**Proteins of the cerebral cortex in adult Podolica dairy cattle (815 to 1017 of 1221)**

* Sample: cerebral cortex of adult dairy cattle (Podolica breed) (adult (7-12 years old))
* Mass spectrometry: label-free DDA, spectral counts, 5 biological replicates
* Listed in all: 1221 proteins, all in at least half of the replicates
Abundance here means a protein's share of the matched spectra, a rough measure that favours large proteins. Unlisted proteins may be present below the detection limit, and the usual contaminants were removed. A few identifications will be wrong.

| rank | gene | name | abundance (%) | detected in |
| --- | --- | --- | --- | --- |
| 815 | SCP2 | Sterol carrier protein 2 | 0.019 | 5/5 |
| 816 | DBT | Lipoamide acyltransferase component of branched-chain alpha-keto acid dehydrogenase complex, mitochondrial | 0.019 | 4/5 |
| 817 | DDX1 | ATP-dependent RNA helicase DDX1 | 0.019 | 4/5 |
| 818 | CDH13 | Cadherin-13 | 0.019 | 4/5 |
| 819 | RPL36 | Large ribosomal subunit protein eL36 | 0.019 | 5/5 |
| 820 | AP3D1 | AP-3 complex subunit delta-1 | 0.019 | 5/5 |
| 821 | PLPBP | Pyridoxal phosphate homeostasis protein | 0.018 | 5/5 |
| 822 | HPX | Hemopexin | 0.018 | 4/5 |
| 823 | MARCKSL1 | MARCKS-related protein | 0.018 | 5/5 |
| 824 | CRIP2 | Cysteine-rich protein 2 | 0.018 | 5/5 |
| 825 | NEGR1 | Neuronal growth regulator 1 | 0.018 | 5/5 |
| 826 | RPS25 | Small ribosomal subunit protein eS25 | 0.018 | 4/5 |
| 827 | ARHGEF2 | Rho guanine nucleotide exchange factor 2 | 0.018 | 5/5 |
| 828 | SLC6A11 | Transporter | 0.018 | 5/5 |
| 829 | ATP5F1E | ATP synthase F(1) complex subunit epsilon, mitochondrial | 0.018 | 5/5 |
| 830 | CD99L2 | CD99 antigen-like protein 2 | 0.018 | 5/5 |
| 831 | DUSP3 | Dual specificity protein phosphatase | 0.018 | 5/5 |
| 832 | EIF4B | Eukaryotic translation initiation factor 4B | 0.018 | 5/5 |
| 833 | CTBP1 | C-terminal binding protein 1 | 0.018 | 5/5 |
| 834 | RAB6A | RAB6A, member RAS onco family | 0.018 | 5/5 |
| 835 | PSMA6 | Proteasome subunit alpha type-6 | 0.018 | 5/5 |
| 836 | SRSF3 | Serine/arginine-rich splicing factor 3 | 0.018 | 4/5 |
| 837 | CADM1 | Cell adhesion molecule 1 | 0.018 | 4/5 |
| 838 | PTGES3 | Prostaglandin E synthase 3 | 0.018 | 5/5 |
| 839 | PFKL | ATP-dependent 6-phosphofructokinase, liver type | 0.018 | 4/5 |
| 840 | PSMB5 | Proteasome subunit beta type-5 | 0.018 | 4/5 |
| 841 | LYNX1 | Ly-6/neurotoxin-like protein 1 | 0.018 | 5/5 |
| 842 | HIBADH | 3-hydroxyisobutyrate dehydrogenase, mitochondrial | 0.018 | 5/5 |
| 843 | RPS8 | Small ribosomal subunit protein eS8 | 0.018 | 4/5 |
| 844 | GNB4 | G protein subunit beta 4 | 0.018 | 5/5 |
| 845 | RPL27 | Large ribosomal subunit protein eL27 | 0.018 | 5/5 |
| 846 | GPRIN1 | G protein regulated inducer of neurite outgrowth 1 | 0.018 | 3/5 |
| 847 | PSMD13 | 26S proteasome non-ATPase regulatory subunit 13 | 0.018 | 5/5 |
| 848 | TIMM50 | Mitochondrial import inner membrane translocase subunit TIM50 | 0.018 | 4/5 |
| 849 | RPS20 | Small ribosomal subunit protein uS10 | 0.018 | 4/5 |
| 850 | NAP1L1 | Nucleosome assembly protein 1-like 1 | 0.018 | 5/5 |
| 851 | ARF4 | ADP-ribosylation factor 4 | 0.018 | 5/5 |
| 852 | TMSB10 | Thymosin beta-10 | 0.018 | 4/5 |
| 853 | ARL6IP1 | ADP ribosylation factor like GTPase 6 interacting protein 1 | 0.018 | 5/5 |
| 854 | TTR | Transthyretin | 0.018 | 5/5 |
| 855 | RAB2B | RAB2B, member RAS onco family | 0.018 | 5/5 |
| 856 | GPR158 | Metabotropic glycine receptor | 0.018 | 4/5 |
| 857 | CAMK1D | calcium/calmodulin-dependent protein kinase | 0.018 | 4/5 |
| 858 | NQO1 | NAD(P)H dehydrogenase [quinone] 1 | 0.018 | 4/5 |
| 859 | UBE2O | (E3-independent) E2 ubiquitin-conjugating enzyme | 0.018 | 5/5 |
| 860 | PSMA1 | Proteasome subunit alpha type-1 | 0.018 | 4/5 |
| 861 | PSMD4 | 26S proteasome non-ATPase regulatory subunit 4 | 0.018 | 5/5 |
| 862 | VBP1 | Prefoldin subunit 3 | 0.018 | 4/5 |
| 863 | RPL23A | Large ribosomal subunit protein uL23 | 0.018 | 5/5 |
| 864 | SPR | Sepiapterin reductase | 0.018 | 4/5 |
| 865 | LZTFL1 | Leucine zipper transcription factor-like protein 1 | 0.018 | 5/5 |
| 866 | RPL15 | Large ribosomal subunit protein eL15 | 0.018 | 5/5 |
| 867 | H1-0 | Histone H1.0 | 0.018 | 5/5 |
| 868 | FUS | RNA-binding protein FUS | 0.018 | 5/5 |
| 869 | UBE2L3 | Ubiquitin-conjugating enzyme E2 L3 | 0.018 | 5/5 |
| 870 | PITPNA | Phosphatidylinositol transfer protein alpha isoform | 0.018 | 5/5 |
| 871 | HGS | Hepatocyte growth factor-regulated tyrosine kinase substrate | 0.018 | 5/5 |
| 872 | GPHN | Gephyrin | 0.018 | 5/5 |
| 873 | SH3GL3 | SH3 domain containing GRB2 like 3, endophilin A3 | 0.018 | 5/5 |
| 874 | PSMA7 | Proteasome subunit alpha type-7 | 0.018 | 5/5 |
| 875 | PCSK1N | Proprotein convertase subtilisin/kexin type 1 inhibitor | 0.018 | 5/5 |
| 876 | PABPC1 | Polyadenylate-binding protein 1 | 0.018 | 4/5 |
| 877 | ANLN | Anillin | 0.018 | 4/5 |
| 878 | FLOT1 | Flotillin-1 | 0.017 | 4/5 |
| 879 | MYO1D | Unconventional myosin-Id | 0.017 | 3/5 |
| 880 | MOBP | Myelin-associated oligodendrocyte basic protein | 0.017 | 3/5 |
| 881 | RNH1 | Ribonuclease inhibitor | 0.017 | 3/5 |
| 882 | SERPINA1 | Alpha-1-antiproteinase | 0.016 | 3/5 |
| 883 | ALCAM | CD166 antigen | 0.016 | 5/5 |
| 884 | ATP6V0C | V-type proton ATPase 16 kDa proteolipid subunit c | 0.016 | 5/5 |
| 885 | ACSL6 | Long-chain-fatty-acid--CoA ligase | 0.016 | 4/5 |
| 886 | WDR47 | WD repeat domain 47 | 0.016 | 4/5 |
| 887 | GNB5 | Guanine nucleotide-binding protein subunit beta-5 | 0.016 | 5/5 |
| 888 | RPL5 | Large ribosomal subunit protein uL18 | 0.015 | 4/5 |
| 889 | WASF3 | Wiskott-Aldrich syndrome protein family member | 0.015 | 5/5 |
| 890 | AHNAK | AHNAK nucleoprotein | 0.015 | 5/5 |
| 891 | HAPLN4 | Hyaluronan and proteoglycan link protein 4 | 0.015 | 4/5 |
| 892 | PSMA2 | Proteasome subunit alpha type-2 | 0.015 | 5/5 |
| 893 | H2AZ1 | Histone H2A.Z | 0.015 | 5/5 |
| 894 | ECI1 | Enoyl-CoA delta isomerase 1, mitochondrial | 0.015 | 4/5 |
| 895 | NEBL | Nebulette | 0.015 | 5/5 |
| 896 | UBXN6 | UBX domain-containing protein 6 | 0.015 | 4/5 |
| 897 | STOML2 | Stomatin-like protein 2, mitochondrial | 0.015 | 5/5 |
| 898 | SCG2 | Secretogranin-2 | 0.015 | 5/5 |
| 899 | FKBP3 | Peptidyl-prolyl cis-trans isomerase FKBP3 | 0.015 | 5/5 |
| 900 | DLG2 | Discs large MAGUK scaffold protein 2 | 0.015 | 5/5 |
| 901 | SLC44A2 | Choline transporter-like protein 2 | 0.015 | 5/5 |
| 902 | PSMD1 | 26S proteasome non-ATPase regulatory subunit 1 | 0.015 | 4/5 |
| 903 | PLD3 | 5'-3' exonuclease PLD3 | 0.015 | 4/5 |
| 904 | PSMD11 | 26S proteasome non-ATPase regulatory subunit 11 | 0.015 | 5/5 |
| 905 | ACADS | Short-chain specific acyl-CoA dehydrogenase, mitochondrial | 0.015 | 4/5 |
| 906 | EEF1D | Elongation factor 1-delta | 0.015 | 5/5 |
| 907 | GNAZ | G protein subunit alpha z | 0.015 | 5/5 |
| 908 | NEDD8 | Ubiquitin-like protein NEDD8 | 0.015 | 4/5 |
| 909 | RPS28 | Small ribosomal subunit protein eS28 | 0.015 | 4/5 |
| 910 | HADH | Hydroxyacyl-coenzyme A dehydrogenase, mitochondrial | 0.015 | 5/5 |
| 911 | SYN3 | Synapsin III | 0.015 | 5/5 |
| 912 | ACYP1 | Acylphosphatase-1 | 0.015 | 5/5 |
| 913 | MADD | MAP kinase-activating death domain protein | 0.015 | 5/5 |
| 914 | NDUFS5 | NADH dehydrogenase [ubiquinone] iron-sulfur protein 5 | 0.015 | 4/5 |
| 915 | SLC24A2 | Solute carrier family 24 member 2 | 0.015 | 4/5 |
| 916 | COPS3 | COP9 signalosome complex subunit 3 | 0.015 | 5/5 |
| 917 | SERPINA3-1 | Serpin A3-1 | 0.015 | 3/5 |
| 918 | TNC | Tenascin | 0.015 | 3/5 |
| 919 | DYNLL1 | Dynein light chain 1, cytoplasmic | 0.015 | 5/5 |
| 920 | RPL34 | Large ribosomal subunit protein eL34 | 0.015 | 5/5 |
| 921 | NARS | Asparagine--tRNA ligase, cytoplasmic | 0.015 | 5/5 |
| 922 | TXNRD1 | Thioredoxin reductase 1, cytoplasmic | 0.015 | 5/5 |
| 923 | RPLP0 | Large ribosomal subunit protein uL10 | 0.015 | 5/5 |
| 924 | ARFGAP1 | ADP-ribosylation factor GTPase-activating protein 1 | 0.015 | 4/5 |
| 925 | RAB3B | Ras-related protein Rab-3B | 0.015 | 5/5 |
| 926 | MPC2 | Mitochondrial pyruvate carrier | 0.015 | 5/5 |
| 927 | IMPA1 | Inositol monophosphatase 1 | 0.015 | 5/5 |
| 928 | STRAP | Serine-threonine kinase receptor-associated protein | 0.015 | 3/5 |
| 929 | JPT1 | Jupiter microtubule associated homolog 1 | 0.015 | 4/5 |
| 930 | TST | Thiosulfate sulfurtransferase | 0.015 | 5/5 |
| 931 | PTGR2 | Prostaglandin reductase 2 | 0.015 | 4/5 |
| 932 | AP2S1 | AP-2 complex subunit sigma | 0.015 | 4/5 |
| 933 | CNN3 | Calponin-3 | 0.015 | 5/5 |
| 934 | UBE2D2 | Ubiquitin-conjugating enzyme E2 D2 | 0.015 | 5/5 |
| 935 | CDH2 | Cadherin-2 | 0.015 | 5/5 |
| 936 | STAM | Signal transducing adaptor molecule | 0.015 | 4/5 |
| 937 | RPL14 | Large ribosomal subunit protein eL14 | 0.015 | 5/5 |
| 938 | IPO9 | Importin 9 | 0.015 | 4/5 |
| 939 | SERBP1 | SERPINE1 mRNA binding protein 1 | 0.015 | 5/5 |
| 940 | RPL17 | Large ribosomal subunit protein uL22 | 0.015 | 5/5 |
| 941 | FDPS | Farnesyl pyrophosphate synthase | 0.015 | 4/5 |
| 942 | RPL13 | Large ribosomal subunit protein eL13 | 0.015 | 5/5 |
| 943 | APMAP | Adipocyte plasma membrane-associated protein | 0.015 | 5/5 |
| 944 | NDUFB8 | NADH dehydrogenase [ubiquinone] 1 beta subcomplex subunit 8, mitochondrial | 0.015 | 4/5 |
| 945 | NDUFB6 | NADH dehydrogenase [ubiquinone] 1 beta subcomplex subunit 6 | 0.015 | 4/5 |
| 946 | NCL | Nucleolin | 0.015 | 4/5 |
| 947 | PSMA5 | Proteasome subunit alpha type-5 | 0.015 | 4/5 |
| 948 | PDIA6 | Protein disulfide-isomerase A6 | 0.015 | 4/5 |
| 949 | ACAA1 | Acetyl-CoA acyltransferase 1 | 0.015 | 4/5 |
| 950 | SEC14L2 | SEC14-like protein 2 | 0.015 | 3/5 |
| 951 | PADI2 | Protein-arginine deiminase | 0.014 | 3/5 |
| 952 | SERPINA3-7 | Serpin A3-7 | 0.013 | 4/5 |
| 953 | ANK3 | Ankyrin 3 | 0.013 | 5/5 |
| 954 | GRIA2 | Glutamate receptor | 0.013 | 4/5 |
| 955 | AGAP2 | Arf-GAP with GTPase, ANK repeat and PH domain-containing protein 2 | 0.013 | 4/5 |
| 956 | MCCC2 | Methylcrotonoyl-CoA carboxylase beta chain, mitochondrial | 0.012 | 3/5 |
| 957 | COL6A3 | Collagen alpha-3(VI) chain | 0.012 | 3/5 |
| 958 | DCTN3 | Dynactin subunit 3 | 0.012 | 5/5 |
| 959 | CPNE6 | Copine-6 | 0.012 | 5/5 |
| 960 | HMOX2 | heme oxygenase (biliverdin-producing) | 0.012 | 4/5 |
| 961 | SRSF1 | Serine/arginine-rich splicing factor 1 | 0.012 | 4/5 |
| 962 | BPNT1 | 3'(2'),5'-bisphosphate nucleotidase 1 | 0.012 | 5/5 |
| 963 | RPS6 | Small ribosomal subunit protein eS6 | 0.012 | 4/5 |
| 964 | PPID | Peptidyl-prolyl cis-trans isomerase D | 0.012 | 5/5 |
| 965 | SDHB | Succinate dehydrogenase [ubiquinone] iron-sulfur subunit, mitochondrial | 0.012 | 5/5 |
| 966 | PA2G4 | Proliferation-associated protein 2G4 | 0.012 | 5/5 |
| 967 | AHSG | Alpha-2-HS-glycoprotein | 0.012 | 3/5 |
| 968 | BGN | Biglycan | 0.012 | 3/5 |
| 969 | PDAP1 | PDGFA associated protein 1 | 0.012 | 4/5 |
| 970 | KGD4 | Alpha-ketoglutarate dehydrogenase component 4 | 0.012 | 4/5 |
| 971 | OLFM1 | Olfactomedin 1 | 0.012 | 4/5 |
| 972 | EPN1 | Epsin 1 | 0.012 | 5/5 |
| 973 | RPL11 | Large ribosomal subunit protein uL5 | 0.012 | 5/5 |
| 974 | ADAM23 | ADAM metallopeptidase domain 23 | 0.012 | 5/5 |
| 975 | G6PD | Glucose-6-phosphate 1-dehydrogenase | 0.012 | 4/5 |
| 976 | SORBS2 | Sorbin and SH3 domain containing 2 | 0.012 | 4/5 |
| 977 | PURB | Purine rich element binding protein B | 0.012 | 4/5 |
| 978 | CFDP2 | Craniofacial development protein 2 | 0.012 | 5/5 |
| 979 | PPP1CB | Serine/threonine-protein phosphatase PP1-beta catalytic subunit | 0.012 | 5/5 |
| 980 | NONO | Non-POU domain-containing octamer-binding protein | 0.012 | 4/5 |
| 981 | RPS4 | Small ribosomal subunit protein eS4 | 0.012 | 5/5 |
| 982 | GPX4 | Phospholipid hydroperoxide glutathione peroxidase | 0.012 | 4/5 |
| 983 | LMNB2 | Lamin-B2 | 0.012 | 4/5 |
| 984 | RPN1 | Dolichyl-diphosphooligosaccharide--protein glycosyltransferase subunit 1 | 0.012 | 4/5 |
| 985 | PACS1 | Phosphofurin acidic cluster sorting protein 1 | 0.012 | 5/5 |
| 986 | ATP6V1G1 | V-type proton ATPase subunit G 1 | 0.012 | 5/5 |
| 987 | RAB21 | Ras-related protein Rab-21 | 0.012 | 5/5 |
| 988 | KIF21A | Kinesin-like protein KIF21A | 0.012 | 5/5 |
| 989 | FGF1 | Fibroblast growth factor 1 | 0.012 | 5/5 |
| 990 | GPR37L1 | G-protein coupled receptor 37-like 1 | 0.012 | 4/5 |
| 991 | FLOT2 | Flotillin-2 | 0.012 | 4/5 |
| 992 | ACTR3B | Actin related protein 3B | 0.012 | 5/5 |
| 993 | DENR | Density-regulated protein | 0.012 | 4/5 |
| 994 | SFXN5 | Sidoreflexin | 0.012 | 4/5 |
| 995 | RPL23 | Large ribosomal subunit protein uL14 | 0.012 | 5/5 |
| 996 | RTCB | RNA-splicing ligase RtcB homolog | 0.012 | 5/5 |
| 997 | Ak5 | Adenylate kinase isoenzyme 5 | 0.012 | 4/5 |
| 998 | GANAB | Neutral alpha-glucosidase AB | 0.012 | 4/5 |
| 999 | MPP2 | MAGUK p55 scaffold protein 2 | 0.012 | 5/5 |
| 1000 | AK4 | Adenylate kinase 4, mitochondrial | 0.012 | 4/5 |
| 1001 | GMPPB | Mannose-1-phosphate guanylyltransferase catalytic subunit beta | 0.012 | 4/5 |
| 1002 | PAFAH1B3 | Platelet-activating factor acetylhydrolase IB subunit alpha1 | 0.012 | 4/5 |
| 1003 | RPL35 | Large ribosomal subunit protein uL29 | 0.012 | 4/5 |
| 1004 | PRKAR2A | cAMP-dependent protein kinase type II-alpha regulatory subunit | 0.012 | 4/5 |
| 1005 | PGM3 | Phosphoacetylglucosamine mutase | 0.012 | 4/5 |
| 1006 | RPL12 | Large ribosomal subunit protein uL11 | 0.012 | 4/5 |
| 1007 | KIF1A | plus-end-directed kinesin ATPase | 0.012 | 5/5 |
| 1008 | UBQLN2 | Ubiquilin 2 | 0.012 | 5/5 |
| 1009 | A0A3Q1LT19 | Ig-like domain-containing protein | 0.012 | 3/5 |
| 1010 | GABRB1 | Gamma-aminobutyric acid receptor subunit beta-1 | 0.012 | 4/5 |
| 1011 | CST3 | Cystatin-C | 0.012 | 4/5 |
| 1012 | RPL8 | Large ribosomal subunit protein uL2 | 0.012 | 4/5 |
| 1013 | EFHD2 | EF-hand domain-containing protein D2 | 0.012 | 4/5 |
| 1014 | TNPO2 | Transportin 2 | 0.012 | 4/5 |
| 1015 | PDIA4 | Protein disulfide-isomerase A4 | 0.012 | 4/5 |
| 1016 | ABI1 | Abl interactor 1 | 0.012 | 4/5 |
| 1017 | ACOT13 | Acyl-coenzyme A thioesterase 13 | 0.012 | 4/5 |